## Glycine max rps7-A Small ribosomal subunit protein uS7cz/uS7cy

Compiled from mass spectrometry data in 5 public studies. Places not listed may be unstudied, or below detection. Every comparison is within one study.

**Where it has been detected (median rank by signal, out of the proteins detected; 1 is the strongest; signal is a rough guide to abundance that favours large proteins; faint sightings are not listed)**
  seed [no. 930 of 3500 (1 study)]
  leaf [no. 1200 of 1900 (3 studies, 500 to 1400)]
  alternative protein food [no. 2200 of 4300 (1 study)]

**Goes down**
  low phosphate vs high phosphate, in first trifoliate leaves of soybean (Williams 82) seedlings grown hydroponically: 1.9x (n=3)